Protein LDB19 (LDB19), Saccharomyces cerevisiae [Q12502]

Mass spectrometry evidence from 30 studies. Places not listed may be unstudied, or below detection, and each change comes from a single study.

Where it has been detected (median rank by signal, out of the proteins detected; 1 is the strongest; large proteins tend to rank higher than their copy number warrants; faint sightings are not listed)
- cultured cells — #2300 of 4000 (24 studies, middle half 2200 to 2600)

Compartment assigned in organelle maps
- cytosol — yeast cells

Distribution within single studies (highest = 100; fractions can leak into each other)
- fractions of cultured cells: crude membranes 100, whole 70, ER membranes, Rtn1 immunoisolation 28, carbonate-washed membranes 25

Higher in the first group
- 2 ug/ml tunicamycin (3 h) vs untreated — whole-cell homogenate of Saccharomyces cerevisiae (strain SSY122) cells grown in SCD medium — quantified only in tunicamycin (n=3)

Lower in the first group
- Zeocin vs untreated, in wild-type cells — chromatin fraction of alpha-factor G1-arrested Saccharomyces cerevisiae cells — 1.3× (n=3)

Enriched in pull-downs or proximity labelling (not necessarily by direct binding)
- EWS::FLI1-expressing cells vs empty plasmid cells, anti-EWSR1 pull-down — anti-EWSR1 immunoprecipitates from Saccharomyces cerevisiae cells — 3.2× (n=3)

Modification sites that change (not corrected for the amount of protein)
- S104 phosphorylation (Q12502): nitrogen starvation vs exponential growth, wild type — Saccharomyces cerevisiae wild-type cells grown in synthetic dextrose complete medium — 12× higher (n=6)
- S106 phosphorylation (Q12502): nitrogen starvation vs exponential growth, wild type — Saccharomyces cerevisiae wild-type cells grown in synthetic dextrose complete medium — 6.4× higher (n=6)
- S108 phosphorylation (Q12502): nitrogen starvation vs exponential growth, wild type — Saccharomyces cerevisiae wild-type cells grown in synthetic dextrose complete medium — 1.9× higher (n=6)
- S110 phosphorylation (Q12502): nitrogen starvation vs exponential growth, wild type — Saccharomyces cerevisiae wild-type cells grown in synthetic dextrose complete medium — 3.8× higher (n=6)
- S113 phosphorylation (Q12502): rapamycin for 1 h vs untreated, in npr1 deletion cells — Saccharomyces cerevisiae cells grown in synthetic dextrose complete medium — 2.4× higher (n=3)
- S113 phosphorylation (Q12502): nitrogen starvation vs exponential growth, wild type — Saccharomyces cerevisiae wild-type cells grown in synthetic dextrose complete medium — 1.7× higher (n=6)
- S117 phosphorylation (Q12502): rapamycin for 1 h vs untreated, in npr1 deletion cells — Saccharomyces cerevisiae cells grown in synthetic dextrose complete medium — 1.7× lower (n=3)
- S124 phosphorylation (Q12502): nitrogen starvation vs exponential growth, wild type — Saccharomyces cerevisiae wild-type cells grown in synthetic dextrose complete medium — 3.8× lower (n=6)
- S240 phosphorylation (Q12502): rapamycin for 1 h vs untreated, in npr1 deletion cells — Saccharomyces cerevisiae cells grown in synthetic dextrose complete medium — 1.8× higher (n=3)
- S241 phosphorylation (Q12502): nitrogen starvation vs exponential growth, wild type — Saccharomyces cerevisiae wild-type cells grown in synthetic dextrose complete medium — 5× higher (n=6)
- S384 phosphorylation (Q12502): nitrogen starvation vs exponential growth, wild type — Saccharomyces cerevisiae wild-type cells grown in synthetic dextrose complete medium — 2.2× lower (n=6)
- S599 phosphorylation (Q12502): rapamycin for 1 h vs untreated, in npr1 deletion cells — Saccharomyces cerevisiae cells grown in synthetic dextrose complete medium — 1.5× higher (n=3)
- S599 phosphorylation (Q12502): nitrogen starvation vs exponential growth, wild type — Saccharomyces cerevisiae wild-type cells grown in synthetic dextrose complete medium — 1.7× higher (n=6)
- S623 phosphorylation (Q12502): nitrogen starvation vs exponential growth, wild type — Saccharomyces cerevisiae wild-type cells grown in synthetic dextrose complete medium — 2.5× higher (n=6)
- S626 phosphorylation (Q12502): nitrogen starvation vs exponential growth, wild type — Saccharomyces cerevisiae wild-type cells grown in synthetic dextrose complete medium — 4.8× higher (n=6)
- S629 phosphorylation (Q12502): nitrogen starvation vs exponential growth, wild type — Saccharomyces cerevisiae wild-type cells grown in synthetic dextrose complete medium — 3× higher (n=6)
- S709 phosphorylation (Q12502): nitrogen starvation vs exponential growth, wild type — Saccharomyces cerevisiae wild-type cells grown in synthetic dextrose complete medium — 9.5× higher (n=6)
- S722 phosphorylation (Q12502): starvation vs exponential growth — Saccharomyces cerevisiae BY4741 cells — 2.7× lower (n=2)
- S768 phosphorylation (Q12502): nitrogen starvation vs exponential growth, wild type — Saccharomyces cerevisiae wild-type cells grown in synthetic dextrose complete medium — 7.9× lower (n=6)
- S782 phosphorylation (Q12502): nitrogen starvation vs exponential growth, wild type — Saccharomyces cerevisiae wild-type cells grown in synthetic dextrose complete medium — 4.8× higher (n=6)
- S79 phosphorylation (Q12502): npr1 deletion vs wild type, both treated with rapamycin for 1 h — Saccharomyces cerevisiae cells grown in synthetic dextrose complete medium — 13× lower (n=3)
- S79 phosphorylation (Q12502): nitrogen starvation vs exponential growth, wild type — Saccharomyces cerevisiae wild-type cells grown in synthetic dextrose complete medium — 9.7× higher (n=6)
- S798 phosphorylation (Q12502): nitrogen starvation vs exponential growth, wild type — Saccharomyces cerevisiae wild-type cells grown in synthetic dextrose complete medium — 7.1× higher (n=6)
- S798 phosphorylation (Q12502): starvation vs exponential growth — Saccharomyces cerevisiae BY4741 cells — 2.2× lower (n=2)
- S82 phosphorylation (Q12502): nitrogen starvation vs exponential growth, wild type — Saccharomyces cerevisiae wild-type cells grown in synthetic dextrose complete medium — 5.4× higher (n=6)
- S96 phosphorylation (Q12502): nitrogen starvation vs exponential growth, wild type — Saccharomyces cerevisiae wild-type cells grown in synthetic dextrose complete medium — 2.2× higher (n=6)
- S99 phosphorylation (Q12502): nitrogen starvation vs exponential growth, wild type — Saccharomyces cerevisiae wild-type cells grown in synthetic dextrose complete medium — 12× higher (n=6)
- T126 phosphorylation (Q12502): nitrogen starvation vs exponential growth, wild type — Saccharomyces cerevisiae wild-type cells grown in synthetic dextrose complete medium — 4.8× lower (n=6)
- T607 phosphorylation (Q12502): nitrogen starvation vs exponential growth, wild type — Saccharomyces cerevisiae wild-type cells grown in synthetic dextrose complete medium — 2.4× lower (n=6)
- T619 phosphorylation (Q12502): rapamycin for 1 h vs untreated, in npr1 deletion cells — Saccharomyces cerevisiae cells grown in synthetic dextrose complete medium — 1.5× higher (n=3)
- T619 phosphorylation (Q12502): nitrogen starvation vs exponential growth, wild type — Saccharomyces cerevisiae wild-type cells grown in synthetic dextrose complete medium — 3.7× higher (n=6)
- T707 phosphorylation (Q12502): heat shock vs exponential growth, both untreated — Saccharomyces cerevisiae cells grown in SD medium — 6.6× lower (n=3)
- T795 phosphorylation (Q12502): nitrogen starvation vs exponential growth, wild type — Saccharomyces cerevisiae wild-type cells grown in synthetic dextrose complete medium — 7.5× higher (n=6)
- T795 phosphorylation (Q12502): starvation vs exponential growth — Saccharomyces cerevisiae BY4741 cells — 5.6× lower (n=2)